## C49A9.5 (Uncharacterized protein), Caenorhabditis elegans

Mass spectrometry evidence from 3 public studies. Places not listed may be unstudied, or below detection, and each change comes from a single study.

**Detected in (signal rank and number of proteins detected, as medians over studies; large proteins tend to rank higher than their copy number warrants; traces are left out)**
- intestine — #950 of 2100 (1 study)

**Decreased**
- whole adult Caenorhabditis elegans worms fed E. coli HT115 | adult day 12 vs adult day 2, both control RNAi | 3.2-fold (n=5)

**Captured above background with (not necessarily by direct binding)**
- oligo(dT) pull-downs from young adult wild-type Caenorhabditis elegans worms | UV-crosslinked vs non-crosslinked oligo(dT) capture, wild type | quantified only in WT crosslinked (n=2)
- oligo(dT) pull-downs from young adult vhl-1(ok161) mutant Caenorhabditis elegans worms | UV-crosslinked vs non-crosslinked oligo(dT) capture, vhl-1(ok161) mutant | quantified only in vhl-1 crosslinked (n=2)